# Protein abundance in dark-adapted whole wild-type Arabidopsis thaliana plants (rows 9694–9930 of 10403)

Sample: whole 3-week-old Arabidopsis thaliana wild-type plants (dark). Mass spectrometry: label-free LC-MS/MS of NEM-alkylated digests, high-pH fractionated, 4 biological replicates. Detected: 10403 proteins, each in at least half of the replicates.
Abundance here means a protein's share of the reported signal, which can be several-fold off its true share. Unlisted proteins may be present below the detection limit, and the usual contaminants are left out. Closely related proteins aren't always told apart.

GSTT3 (Glutathione S-transferase T3): 0.87 ppm; HOS15 (WD40 repeat-containing protein HOS15): 0.87 ppm; At1g63960 (Copper transport protein family): 0.87 ppm; F15G16.170 (Embryo defective 1703): 0.87 ppm; AVT6A (Amino acid transporter AVT6A): 0.87 ppm; PEX3-1 (Peroxin 3-1): 0.86 ppm; HAP8 (Hapless 8): 0.86 ppm; CER26L (Protein ECERIFERUM 26-like): 0.86 ppm; F9K21.30 (ClpC-like protein): 0.86 ppm; At3g29010 (Biotin/lipoate A/B protein ligase family): 0.86 ppm; SNI1 (Negative regulator of systemic acquired resistance SNI1): 0.86 ppm; MHJ24.13 (At5g64156): 0.85 ppm; MJI6.21 (Cofactor-independent phosphoglycerate mutase): 0.85 ppm; NRPE7 (DNA-directed RNA polymerase V subunit 7): 0.85 ppm; At2g41970 (Probable protein kinase At2g41970): 0.85 ppm; Peroxin-1 (Peroxisomal ATPase PEX1): 0.84 ppm; At4g22490 (Bifunctional inhibitor/lipid-transfer protein/seed storage 2S albumin superfamily protein): 0.84 ppm; At3g47830 (Putative DNA glycosylase At3g47830): 0.84 ppm; CGL20B (Uncharacterized protein At3g24506): 0.84 ppm; At5g10740 (Probable protein phosphatase 2C 69): 0.84 ppm; At1g53080 (Lectin-like protein At1g53080): 0.84 ppm.
POT7 (Potassium transporter 7): 0.84 ppm; At1g76380 (DNA-binding bromodomain-containing protein): 0.84 ppm; PCMP-H90 (Pentatricopeptide repeat-containing protein At5g13270, chloroplastic): 0.83 ppm; IPGAL2 (INCREASED PETAL GROWTH ANISOTROPY 1-like protein 2): 0.83 ppm; LSH4 (Protein LIGHT-DEPENDENT SHORT HYPOCOTYLS 4): 0.83 ppm; At2g21260 (At2g21260): 0.83 ppm; At4g27220 (NB-ARC domain-containing disease resistance protein): 0.83 ppm; At1g19480 (DNA glycosylase superfamily protein): 0.83 ppm; FBH4 (Basic helix-loop-helix (BHLH) DNA-binding superfamily protein): 0.83 ppm; At1g49180 (Protein kinase family protein): 0.83 ppm; FAD3 (Acyl-lipid omega-3 desaturase (cytochrome b5), endoplasmic reticulum): 0.82 ppm; FAO4B (Long-chain-alcohol oxidase FAO4B): 0.82 ppm; UTR6 (CMP-sialic acid transporter 3): 0.82 ppm; GPAT6 (Glycerol-3-phosphate 2-O-acyltransferase 6): 0.82 ppm; AGK2 (guanylate kinase): 0.81 ppm; PPK4 (Protein kinase family protein): 0.81 ppm; GLN1-4 (Glutamine synthetase cytosolic isozyme 1-4): 0.81 ppm; At1g54820 (Protein kinase superfamily protein): 0.81 ppm; At5g52280 (At5g52280): 0.81 ppm; PCMP-H61 (Pentatricopeptide repeat-containing protein At5g66520): 0.81 ppm; DL3040W (Methyltransferase family protein): 0.81 ppm.
SNL6 (Paired amphipathic helix Sin3-like protein): 0.81 ppm; MBL20.10 (LETM1-like protein): 0.81 ppm; At1g52770 (At1g52770): 0.81 ppm; HEN1 (Small RNA 2'-O-methyltransferase): 0.8 ppm; AT3G25130 (Acidic leucine-rich nuclear phosphoprotein 32 family B protein): 0.8 ppm; At5g14600 (tRNA (adenine(58)-N(1))-methyltransferase): 0.8 ppm; At3g29100 (Vesicle transport v-SNARE 13): 0.8 ppm; At3g02270 (eIF-2B GDP-GTP exchange factor subunit epsilon): 0.8 ppm; M3KDELTA7 (Protein kinase superfamily protein): 0.8 ppm; ROPGEF11 (Rop guanine nucleotide exchange factor 11): 0.8 ppm; sks9 (Putative pectinesterase): 0.8 ppm; CCT101 (CCT motif family protein): 0.8 ppm; RPL31B (Large ribosomal subunit protein eL31y): 0.8 ppm; POT12 (Putative potassium transporter 12): 0.8 ppm; KINESIN-12B (Kinesin-like protein): 0.79 ppm; MNS5 (Alpha-mannosidase I MNS5): 0.79 ppm; At1g10910 (Pentatricopeptide repeat-containing protein At1g10910, chloroplastic): 0.79 ppm; SIRK (Senescence-induced receptor-like serine/threonine-protein kinase): 0.79 ppm; CCC1 (Cation-chloride cotransporter 1): 0.79 ppm; At1g60670 (F8A5.19 protein): 0.79 ppm; TOPP6 (Serine/threonine-protein phosphatase PP1 isozyme 6): 0.78 ppm.
At1g65190 (Protein kinase superfamily protein): 0.78 ppm; RST1 (Protein RST1): 0.78 ppm; BGLU9 (Beta-glucosidase 9): 0.78 ppm; ATG18H (Autophagy 18h-like protein): 0.77 ppm; HVA22E (HVA22-like protein e): 0.77 ppm; MRH10.17 (Embryo sac development arrest protein): 0.77 ppm; At1g11410 (Receptor-like serine/threonine-protein kinase): 0.77 ppm; At1g43760 (DNAse I-like superfamily protein): 0.77 ppm; At4g25610 (C2H2-like zinc finger protein): 0.77 ppm; At1g75220 (Sugar transporter ERD6-like 6): 0.77 ppm; At3g28850 (Uncharacterized protein At3g28850): 0.77 ppm; TPS10 (Trehalose phosphate synthase): 0.77 ppm; At3g23955 (F-box family protein): 0.76 ppm; MYH19.13 (FAD/NAD(P)-binding oxidoreductase family protein): 0.76 ppm; RABG2 (Ras-related protein RABG2): 0.76 ppm; GRIK1 (Serine/threonine-protein kinase GRIK1): 0.76 ppm; PTF2 (Plant-specific TFIIB-related protein PTF2): 0.76 ppm; IQD24 (IQ-domain 24): 0.75 ppm; At1g27750 (Nucleic acid binding protein): 0.75 ppm; CRK18 (Cysteine-rich RLK (RECEPTOR-like protein kinase) 18): 0.75 ppm; EDA36 (Serine hydroxymethyltransferase): 0.75 ppm.
GATA1 (GATA transcription factor 1): 0.74 ppm; CNGC11 (Cyclic nucleotide-gated channels): 0.73 ppm; MHF15.13 (ARM repeat superfamily protein): 0.73 ppm; At1g66910 (non-specific serine/threonine protein kinase): 0.73 ppm; VPS34 (Phosphatidylinositol 3-kinase VPS34): 0.73 ppm; DOF5.7 (Dof zinc finger protein DOF5.7): 0.73 ppm; ATG16 (Autophagy-related protein 16): 0.73 ppm; MEFG2 (Elongation factor G-2, mitochondrial): 0.73 ppm; At4g30390 (At4g30390): 0.72 ppm; At3g06660 (PAPA-1-like family protein / zinc finger (HIT type) family protein): 0.72 ppm; At2g33435 (RNA-binding (RRM/RBD/RNP motifs) family protein): 0.71 ppm; At3g50560 (AT3g50560/T20E23_160): 0.71 ppm; WAKL5 (Wall-associated receptor kinase-like 5): 0.71 ppm; RPL13B (Large ribosomal subunit protein eL13z): 0.71 ppm; ECT11 (Evolutionarily conserved C-terminal region 11): 0.71 ppm; At1g77230 (At1g77230): 0.71 ppm; At4g11270 (Transducin/WD40 repeat-like superfamily protein): 0.71 ppm; INO80 (Chromatin-remodeling ATPase INO80): 0.7 ppm; At1g22180 (F16L1.9 protein): 0.7 ppm; At4g09420 (Disease resistance protein (TIR-NBS class)): 0.7 ppm; MZF18.6 (Pentatricopeptide repeat (PPR) superfamily protein): 0.7 ppm.
5PTASE11 (Inositol polyphosphate 5-phosphatase 11): 0.7 ppm; QQT1 (GPN-loop GTPase QQT1): 0.7 ppm; At4g19360 (SCD6 protein-like protein): 0.7 ppm; POT4 (Potassium transporter 4): 0.7 ppm; GTS1 (WD repeat-containing protein GTS1): 0.7 ppm; UXT3 (UDP-xylose transporter 3): 0.69 ppm; AT2G39410 (Alpha/beta-Hydrolases superfamily protein): 0.69 ppm; ATMND1 (Mnd1 family protein): 0.69 ppm; At4g35320 (AT4g35320/F23E12_120): 0.69 ppm; ICMEL1 (Probable isoprenylcysteine alpha-carbonyl methylesterase ICMEL1): 0.69 ppm; EZA1 (Histone-lysine N-methyltransferase EZA1): 0.69 ppm; MIK19.5 (Dentin sialophosphoprotein-like): 0.69 ppm; At5g41330 (BTB/POZ domain-containing protein At5g41330): 0.69 ppm; HPGT3 (Hydroxyproline O-galactosyltransferase HPGT3): 0.69 ppm; At4g03410 (Peroxisomal membrane 22 kDa (Mpv17/PMP22) family protein): 0.68 ppm; SMC2-1 (Structural maintenance of chromosomes protein 2-1): 0.68 ppm; CYP81K1 (Cytochrome P450, family 81, subfamily K, polypeptide 1): 0.68 ppm; MJB24.15 (AT5g57340/MJB24_15): 0.68 ppm; ARAD2 (Exostosin family protein): 0.68 ppm; PRP2 (Proline-rich protein 2): 0.67 ppm; At4g25030 (AT4G25030 protein): 0.67 ppm.
At1g24290 (AAA-type ATPase family protein): 0.67 ppm; AAP1 (Amino acid permease 1): 0.67 ppm; CKL10 (Casein kinase I-like 10): 0.67 ppm; At1g79640 (Protein kinase superfamily protein): 0.66 ppm; NRPC1 (DNA-directed RNA polymerase subunit): 0.66 ppm; At4g27020 (AT4g27020/F10M23_360): 0.66 ppm; YSL6 (Probable metal-nicotianamine transporter YSL6): 0.66 ppm; At5g13240 (Repressor of RNA polymerase III transcription): 0.66 ppm; At3g06340 (DNAJ heat shock N-terminal domain-containing protein): 0.66 ppm; FBX14 (F-box protein FBX14): 0.66 ppm; MUA22.14 (Nucleic acid binding / zinc ion binding protein): 0.66 ppm; At2g43320 (At2g43320/T1O24.6): 0.66 ppm; ABCC12 (ABC-type xenobiotic transporter): 0.66 ppm; At2g29800 (Putative F-box/kelch-repeat protein At2g29800): 0.66 ppm; At3g06035 (Uncharacterized GPI-anchored protein At3g06035): 0.66 ppm; At4g25580 (CAP160 protein): 0.66 ppm; At3g01260 (Galactose mutarotase-like superfamily protein): 0.66 ppm; At2g34580 (At2g34585): 0.65 ppm; CPK22 (Calcium-dependent kinase-like protein): 0.65 ppm; BETA-OHASE 1 (Beta-carotene 3-hydroxylase 1, chloroplastic): 0.65 ppm; DTX35 (Protein DETOXIFICATION): 0.65 ppm.
GALT5 (Hydroxyproline O-galactosyltransferase GALT5): 0.65 ppm; DJC66 (At3g13310): 0.64 ppm; PRHA (Pathogenesis related homeodomain protein A): 0.64 ppm; INT1 (Inositol transporter 1): 0.64 ppm; At3g13225 (WW domain-containing protein): 0.64 ppm; HVA22H (HVA22-like protein h): 0.64 ppm; RLP30 (Receptor-like protein 30): 0.64 ppm; PPX2 (Serine/threonine-protein phosphatase): 0.64 ppm; At3g58690 (Protein kinase superfamily protein): 0.63 ppm; MPK18 (Mitogen-activated protein kinase 18): 0.63 ppm; INVH (Probable alkaline/neutral invertase A, chloroplastic): 0.63 ppm; MAX2 (F-box protein MAX2): 0.63 ppm; APRL4 (5'-adenylylsulfate reductase-like 4): 0.63 ppm; CYP71A13 (Indoleacetaldoxime dehydratase): 0.63 ppm; At1g60630 (Inactive leucine-rich repeat receptor-like serine/threonine-protein kinase At1g60630): 0.63 ppm; MBK20.22 (Formin-like protein): 0.63 ppm; MMN10.12 (Putative GTP-binding protein ara-3): 0.62 ppm; At3g27340 (At3g27340): 0.62 ppm; At3g15890 (PTI1-like tyrosine-protein kinase At3g15890): 0.62 ppm; At1g07080 (At1g07080/F10K1_15): 0.62 ppm; At4g29970 (Putative F-box protein At4g29970): 0.62 ppm.
At4g04670 (tRNA wybutosine-synthesizing protein 2/3/4): 0.62 ppm; ORP1D (OSBP(Oxysterol binding protein)-related protein 1D): 0.62 ppm; emb1967 (Forkhead-associated (FHA) domain-containing protein): 0.61 ppm; LOH1 (TRAM, LAG1 and CLN8 (TLC) lipid-sensing domain containing protein): 0.61 ppm; CYCT1-3 (Cyclin-T1-3): 0.61 ppm; MSRB8 (Peptide methionine sulfoxide reductase B8): 0.61 ppm; Beta-amylase (Beta-amylase 8): 0.61 ppm; AT3G61770 (Acid phosphatase/vanadium-dependent haloperoxidase-related protein): 0.61 ppm; SGF29A (SAGA-associated factor 29 homolog A): 0.61 ppm; At2g40270 (Protein kinase family protein): 0.61 ppm; At1g72640 (NAD(P)-binding Rossmann-fold superfamily protein): 0.61 ppm; At3g05545 (RING finger family protein): 0.61 ppm; FAB1B (1-phosphatidylinositol-3-phosphate 5-kinase FAB1B): 0.61 ppm; PSBTN (Photosystem II subunit T): 0.6 ppm; At2g25520 (Probable sugar phosphate/phosphate translocator At2g25520): 0.6 ppm; XYN1 (Endo-1,4-beta-xylanase 1): 0.6 ppm; ABCG37 (ABC transporter G family member 37): 0.6 ppm; ASK7 (Shaggy-related protein kinase eta): 0.6 ppm; AT3G20170 (ARM repeat superfamily protein): 0.6 ppm; LECRK82 (L-type lectin-domain containing receptor kinase VIII.2): 0.6 ppm; ATHB-13 (Homeobox-leucine zipper protein ATHB-13): 0.59 ppm.
MUG7 (F10A16.15 protein): 0.59 ppm; B''DELTA (Probable serine/threonine protein phosphatase 2A regulatory subunit B''delta): 0.59 ppm; At4g01990 (Pentatricopeptide repeat-containing protein At4g01990, mitochondrial): 0.59 ppm; OSCA1.8 (Hyperosmolality-gated Ca2+ permeable channel 1.8): 0.58 ppm; At1g32780 (Alcohol dehydrogenase-like 3): 0.58 ppm; LECRK-VII1 (Concanavalin A-like lectin protein kinase family protein): 0.58 ppm; MDC12.27 (At5g63300): 0.58 ppm; WDL3 (TPX2 (Targeting protein for Xklp2) protein family): 0.58 ppm; OBE1 (Protein OBERON): 0.58 ppm; NDA2 (Internal alternative NAD(P)H-ubiquinone oxidoreductase A2, mitochondrial): 0.58 ppm; GAE3 (UDP-glucuronate 4-epimerase 3): 0.58 ppm; PKS3 (Protein PHYTOCHROME KINASE SUBSTRATE 3): 0.58 ppm; SDN1 (Small RNA degrading nuclease 1): 0.58 ppm; At3g28510 (AAA-ATPase At3g28510): 0.58 ppm; ANTR1 (Sodium-dependent phosphate transport protein 1, chloroplastic): 0.58 ppm; At2g26470 (Embryonic stem cell-specific 5-hydroxymethylcytosine-binding protein): 0.58 ppm; ABCB14 (ABC transporter B family member 14): 0.58 ppm; At3g17430 (Probable sugar phosphate/phosphate translocator At3g17430): 0.57 ppm; XPT (Xylulose 5-phosphate/phosphate translocator, chloroplastic): 0.57 ppm; At3g03790 (Ankyrin repeat family protein / regulator of chromosome condensation (RCC1) family protein): 0.57 ppm; CYCT1:2 (Cyclin family protein): 0.57 ppm.
ATG18A (Transducin/WD40 repeat-like superfamily protein): 0.57 ppm; NIMIN-2 (Protein NIM1-INTERACTING 2): 0.57 ppm; MPK5 (Mitogen-activated protein kinase 5): 0.57 ppm; AT3G03880 (Sterol O-acyltransferase, putative (DUF1639)): 0.57 ppm; MJG14.23 (P-loop nucleoside triphosphate hydrolase superfamily protein): 0.57 ppm; PRA1B6 (PRA1 family protein B6): 0.57 ppm; At1g01660 (RING/U-box superfamily protein): 0.57 ppm; ASK1 (Shaggy-related protein kinase alpha): 0.57 ppm; ECA3 (Calcium-transporting ATPase 3, endoplasmic reticulum-type): 0.57 ppm; WAKL3 (Wall-associated receptor kinase-like 3): 0.57 ppm; JOX4 (Jasmonate-induced oxygenase 4): 0.56 ppm; SPHK1 (Sphingosine kinase 1): 0.56 ppm; ASY2 (DNA-binding HORMA family protein): 0.56 ppm; BPM5 (BTB/POZ and MATH domain-containing protein 5): 0.56 ppm; At1g74460 (GDSL esterase/lipase At1g74460): 0.56 ppm; AT3G03940 (Protein kinase family protein): 0.56 ppm; SCC4 (Sister chromatid cohesion protein SCC4): 0.56 ppm; ZCF125 (Kinesin-like protein): 0.56 ppm; TMN6 (Transmembrane 9 superfamily member 6): 0.56 ppm; At1g11320 (GDSL esterase/lipase): 0.56 ppm; MKD15.20 (AT5g23340/MKD15_20): 0.56 ppm.
CYP86A8 (Cytochrome P450 86A8): 0.55 ppm; DIT2-2 (Dicarboxylate transporter 2.2, chloroplastic): 0.55 ppm; FES1 (Protein FRIGIDA-ESSENTIAL 1): 0.55 ppm; SZE1 (Protein kinase superfamily protein): 0.55 ppm; At1g11390 (Protein kinase superfamily protein): 0.55 ppm; At3g43530 (Uncharacterized protein At3g43530): 0.55 ppm.